Os11g0539800 Os11g0539800 protein in Oryza sativa

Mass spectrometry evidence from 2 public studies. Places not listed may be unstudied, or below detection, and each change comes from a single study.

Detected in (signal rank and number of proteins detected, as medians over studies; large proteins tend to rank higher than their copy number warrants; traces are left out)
* seedling  no. 770 of 4200 (1 study)
* shoot  no. 900 of 4300 (1 study)
* shoot (Oryza sativa with Rhizoctonia solani)  no. 950 of 4300 (1 study)